## XP_013849177.1, protein NipSnap homolog 3A-like isoform X2, Sus scrofa

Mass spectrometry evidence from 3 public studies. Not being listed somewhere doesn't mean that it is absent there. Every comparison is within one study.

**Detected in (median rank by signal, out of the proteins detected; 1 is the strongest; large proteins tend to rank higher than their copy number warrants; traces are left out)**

skeletal muscle (upper arm) | rank 550 of 1600 (1 study)
skeletal muscle (thigh) | rank 570 of 1700 (1 study)
skeletal muscle | rank 610 of 1800 (2 studies, 450 to 760)
biceps femoris muscle | rank 570 of 910 (1 study)
triceps brachii muscle | rank 610 of 950 (1 study)
heart | rank 1000 of 1700 (1 study)

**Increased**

satellite cells isolated from skeletal muscle of 3-day-old pigs and expanded in culture; differentiated vs proliferating, DMD: quantified only in DMD differentiated (n=4)

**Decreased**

skeletal muscle of domestic pigs; DMD exon 52 deletion vs wild type, younger than 1 week: 1.9× (n=4)